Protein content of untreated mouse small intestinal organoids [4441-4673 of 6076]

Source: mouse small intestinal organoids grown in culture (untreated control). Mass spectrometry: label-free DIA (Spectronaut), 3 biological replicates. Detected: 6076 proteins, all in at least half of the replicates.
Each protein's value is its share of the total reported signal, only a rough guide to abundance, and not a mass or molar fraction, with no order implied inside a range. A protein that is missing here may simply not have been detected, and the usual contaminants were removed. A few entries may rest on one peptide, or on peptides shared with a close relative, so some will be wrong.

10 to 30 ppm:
Acox3 – Peroxisomal acyl-coenzyme A oxidase 3
Actr8 – Actin-related protein 8
Aga – N(4)-(beta-N-acetylglucosaminyl)-L-asparaginase
Ammecr1l – AMMECR1-like protein
Ank3 – Ankyrin-3
Ankrd54 – Ankyrin repeat domain-containing protein 54
Apaf1 – Apoptotic protease-activating factor 1
App – Amyloid-beta precursor protein
Arhgap5 – Rho GTPase-activating protein 5
Arl14ep – ARL14 effector protein
Asap2 – Arf-GAP with SH3 domain, ANK repeat and PH domain-containing protein 2
Ascc2 – Activating signal cointegrator 1 complex subunit 2
B4gat1 – Beta-1,4-glucuronyltransferase 1
Baiap3 – BAI1-associated protein 3
Bcl7c – B-cell CLL/lymphoma 7 protein family member C
Bco2 – Carotenoid-cleaving dioxygenase, mitochondrial
Brcc3dc – Lys-63-specific deubiquitinase BRCC36-like
Bspry – B box and SPRY domain-containing protein
Btnl1 – Butyrophilin-like protein 1
Bud23 – 18S rRNA (guanine-N(7))-methyltransferase
Cc2d1a – Coiled-coil and C2 domain-containing protein 1A
Ccdc85c – Coiled-coil domain-containing protein 85C
Ccnk – Cyclin-K
Cdca3 – Cell division cycle-associated protein 3
Chchd7 – Coiled-coil-helix-coiled-coil-helix domain-containing protein 7
Chp2 – Calcineurin B homologous protein 2
Cip2a – Protein CIP2A
Cmc2 – COX assembly mitochondrial protein 2 homolog
Cnep1r1 – Nuclear envelope phosphatase-regulatory subunit 1
Cnot11 – CCR4-NOT transcription complex subunit 11
Cnot8 – CCR4-NOT transcription complex subunit 8
Cobll1 – Cordon-bleu protein-like 1
Cog4 – Conserved oligomeric Golgi complex subunit 4
Col1a1 – Collagen alpha-1(I) chain
Cox19 – Cytochrome c oxidase assembly protein COX19
Cradd – Death domain-containing protein CRADD
Csrp1 – Cysteine and glycine-rich protein 1
Ctdp1 – RNA polymerase II subunit A C-terminal domain phosphatase
Ctsl – Procathepsin L
Dab1 – Disabled homolog 1
Dapk2 – Death-associated protein kinase 2
Dctn5 – Dynactin subunit 5
Dctpp1 – dCTP pyrophosphatase 1
Ddx55 – ATP-dependent RNA helicase DDX55
Dhx8 – ATP-dependent RNA helicase DHX8
Dnmt3a – DNA (cytosine-5)-methyltransferase 3A
Dph6 – Diphthine--ammonia ligase
Dym – Dymeclin
Ehf – ETS homologous factor
Ehmt1 – Histone-lysine N-methyltransferase EHMT1
Eif4ebp2 – Eukaryotic translation initiation factor 4E-binding protein 2
Ergic3 – Endoplasmic reticulum-Golgi intermediate compartment protein 3
Esrrg – Estrogen-related receptor gamma
Exd2 – Exonuclease 3'-5' domain-containing protein 2
Fibp – Acidic fibroblast growth factor intracellular-binding protein
Fitm2 – Acyl-coenzyme A diphosphatase FITM2
Fkbp15 – FK506-binding protein 15
Focad – Focadhesin
Fut11 – GDP-fucose protein O-fucosyltransferase 4
Fxr2 – RNA-binding protein FXR2
Gas6 – Growth arrest-specific protein 6
Gatb – Glutamyl-tRNA(Gln) amidotransferase subunit B, mitochondrial
Gcc2 – GRIP and coiled-coil domain-containing protein 2
Gfer – FAD-linked sulfhydryl oxidase ALR
Gga2 – ADP-ribosylation factor-binding protein GGA2
Gins2 – DNA replication complex GINS protein PSF2
Gle1 – mRNA export factor GLE1
Gpatch8 – G patch domain-containing protein 8
Gpn1 – GPN-loop GTPase 1
Gpt2 – Alanine aminotransferase 2
Gtf3c2 – General transcription factor 3C polypeptide 2
Gtf3c5 – General transcription factor 3C polypeptide 5
Gtpbp8 – GTP-binding protein 8
Hdac3 – Histone deacetylase 3
Heatr5a – HEAT repeat-containing protein 5A
Hint3 – Adenosine 5'-monophosphoramidase HINT3
Hook2 – Protein Hook homolog 2
Hscb – Iron-sulfur cluster co-chaperone protein HscB
Hsdl1 – Inactive hydroxysteroid dehydrogenase-like protein 1
Ints15 – Integrator complex subunit 15
Itm2b – Integral membrane protein 2B
Kctd5 – BTB/POZ domain-containing protein KCTD5
Kdm3a – Lysine-specific demethylase 3A
Klf13 – Krueppel-like factor 13
Klhdc4 – Kelch domain-containing protein 4
Lancl1 – Glutathione S-transferase LANCL1
Leng8 – Leukocyte receptor cluster member 8 homolog
Lgmn – Legumain
Llgl1 – Lethal(2) giant larvae protein homolog 1
Lmcd1 – LIM and cysteine-rich domains protein 1
Lpin1 – Phosphatidate phosphatase LPIN1
Lrp1 – Prolow-density lipoprotein receptor-related protein 1
Lrrc41 – Leucine-rich repeat-containing protein 41
Ltn1 – E3 ubiquitin-protein ligase listerin
Lztfl1 – Leucine zipper transcription factor-like protein 1
Macf1 – Microtubule-actin cross-linking factor 1, isoforms 1/2/3/4
Man1a2 – Mannosyl-oligosaccharide 1,2-alpha-mannosidase IB
Manba – Beta-mannosidase
Mapk9 – Mitogen-activated protein kinase 9
Mbp – Myelin basic protein
Meaf6 – Chromatin modification-related protein MEAF6
Med13 – Mediator of RNA polymerase II transcription subunit 13
Med8 – Mediator of RNA polymerase II transcription subunit 8
Med9 – Mediator of RNA polymerase II transcription subunit 9
Men1 – Menin
Mlf2 – Myeloid leukemia factor 2
Mnat1 – CDK-activating kinase assembly factor MAT1
Mob3b – MOB kinase activator 3B
Mphosph6 – M-phase phosphoprotein 6
Mrm3 – rRNA methyltransferase 3, mitochondrial
Mtm1 – Myotubularin
Mtmr7 – Phosphatidylinositol-3-phosphate phosphatase MTMR7
Nadk – NAD kinase
Ncald – Neurocalcin-delta
Ncor2 – Nuclear receptor corepressor 2
Nepro – Nucleolus and neural progenitor protein
Nfix – Nuclear factor 1 X-type
Nfkb2 – Nuclear factor NF-kappa-B p100 subunit
Nipbl – Nipped-B-like protein
Nisch – Nischarin
Nob1 – RNA-binding protein NOB1
Nr2f6 – Nuclear receptor subfamily 2 group F member 6
Nudt16 – U8 snoRNA-decapping enzyme
Ogfod3 – 2-oxoglutarate and iron-dependent oxygenase domain-containing protein 3
P2rx4 – P2X purinoceptor 4
Paxip1 – PAX-interacting protein 1
Pde5a – cGMP-specific 3',5'-cyclic phosphodiesterase
Pdpk1 – 3-phosphoinositide-dependent protein kinase 1
Pgap3 – GPI-specific phospholipase A2-like PGAP3
Phf10 – PHD finger protein 10
Pik3c2a – Phosphatidylinositol 4-phosphate 3-kinase C2 domain-containing subunit alpha
Pkp1 – Plakophilin-1
Plcg1 – 1-phosphatidylinositol 4,5-bisphosphate phosphodiesterase gamma-1
Plod2 – Procollagen-lysine,2-oxoglutarate 5-dioxygenase 2
Plpp2 – Phospholipid phosphatase 2
Pnliprp2 – Pancreatic lipase-related protein 2
Pole4 – DNA polymerase epsilon subunit 4
Polr3c – DNA-directed RNA polymerase III subunit RPC3
Ppm1a – Protein phosphatase 1A
Ppp1r12a – Protein phosphatase 1 regulatory subunit 12A
Ppp1r9b – Neurabin-2
Prcp – Lysosomal Pro-X carboxypeptidase
Prune1 – Exopolyphosphatase PRUNE1
Pstpip2 – Proline-serine-threonine phosphatase-interacting protein 2
Pus10 – tRNA pseudouridine synthase Pus10
Pus3 – tRNA pseudouridine(38/39) synthase
Pxmp4 – Peroxisomal membrane protein 4
Q922M7 – Ashwin
Q9CYI0 – Protein Njmu-R1
Q9CYS6 – Uncharacterized protein C2orf72 homolog
Rab11fip1 – Rab11 family-interacting protein 1
Rab33b – Ras-related protein Rab-33B
Rabep2 – Rab GTPase-binding effector protein 2
Rabgap1l – Rab GTPase-activating protein 1-like
Ranbp9 – Ran-binding protein 9
Rbks – Ribokinase
Rbms2 – RNA-binding motif, single-stranded-interacting protein 2
Rcn2 – Reticulocalbin-2
Retreg2 – Reticulophagy regulator 2
Rgs3 – Regulator of G-protein signaling 3
Riok2 – Serine/threonine-protein kinase RIO2
Rnase1 – Ribonuclease pancreatic
Rnase4 – Ribonuclease 4
Rnf128 – E3 ubiquitin-protein ligase RNF128
Rragc – Ras-related GTP-binding protein C
Rragd – Ras-related GTP-binding protein D
Rufy1 – RUN and FYVE domain-containing protein 1
Scaf1 – Splicing factor, arginine/serine-rich 19
Sec22a – Vesicle-trafficking protein SEC22a
Sel1l – Protein sel-1 homolog 1
Sel1l3 – Protein sel-1 homolog 3
Sestd1 – SEC14 domain and spectrin repeat-containing protein 1
Sfxn3 – Sideroflexin-3
Sgsm3 – Small G protein signaling modulator 3
Slbp – Histone RNA hairpin-binding protein
Slc15a1 – Solute carrier family 15 member 1
Slc16a10 – Monocarboxylate transporter 10
Slc30a6 – Zinc transporter 6
Slc30a9 – Proton-coupled zinc antiporter SLC30A9, mitochondrial
Slc35a3 – UDP-N-acetylglucosamine transporter
Slc35b3 – Adenosine 3'-phospho 5'-phosphosulfate transporter 2
Smap – Small acidic protein
Smg9 – Nonsense-mediated mRNA decay factor SMG9
Smyd2 – N-lysine methyltransferase SMYD2
Sp1 – Transcription factor Sp1
Spc25 – Kinetochore protein Spc25
Ssh3 – Protein phosphatase Slingshot homolog 3
Stk38l – Serine/threonine-protein kinase 38-like
Stom – Stomatin
Stx3 – Syntaxin-3
Sugp1 – SURP and G-patch domain-containing protein 1
Sun1 – SUN domain-containing protein 1
Syap1 – Synapse-associated protein 1
Syne2 – Nesprin-2
Tab1 – TGF-beta-activated kinase 1 and MAP3K7-binding protein 1
Tapbpl – Tapasin-related protein
Tbc1d13 – TBC1 domain family member 13
Tbcel – Tubulin-specific chaperone cofactor E-like protein
Tbp – TATA-box-binding protein
Tbpl1 – TATA box-binding protein-like 1
Tex30 – Testis-expressed protein 30
Tfb2m – Dimethyladenosine transferase 2, mitochondrial
Tfeb – Transcription factor EB
Them4 – Acyl-coenzyme A thioesterase THEM4
Themis – Protein THEMIS
Tle3 – Transducin-like enhancer protein 3
Tm4sf20 – Transmembrane 4 L6 family member 20
Tmem160 – Transmembrane protein 160
Tmem254 – Transmembrane protein 254
Tmem260 – Protein O-mannosyl-transferase TMEM260
Tnpo2 – Transportin-2
Tom1l1 – TOM1-like protein 1
Ttk – Dual specificity protein kinase TTK
Tyw1 – S-adenosyl-L-methionine-dependent tRNA 4-demethylwyosine synthase TYW1
Uaca – Uveal autoantigen with coiled-coil domains and ankyrin repeats
Ubap1 – Ubiquitin-associated protein 1
Ube2j1 – Ubiquitin-conjugating enzyme E2 J1
Ucp3/Ucp2 – Putative mitochondrial transporter UCP3
Uprt – Uracil phosphoribosyltransferase homolog
Urb1 – Nucleolar pre-ribosomal-associated protein 1
Use1 – Vesicle transport protein USE1
Usp36 – Ubiquitin carboxyl-terminal hydrolase 36
Vps41 – Vacuolar protein sorting-associated protein 41 homolog
Wdr37 – WD repeat-containing protein 37
Wdr48 – WD repeat-containing protein 48
Zcchc10 – Zinc finger CCHC domain-containing protein 10
Zfand2b – AN1-type zinc finger protein 2B
Zfp91 – E3 ubiquitin-protein ligase ZFP91
Zmat2 – Zinc finger matrin-type protein 2
Zmynd11 – Zinc finger MYND domain-containing protein 11
Znf148 – Zinc finger protein 148
Znf593 – Zinc finger protein 593
Znf598 – E3 ubiquitin-protein ligase ZNF598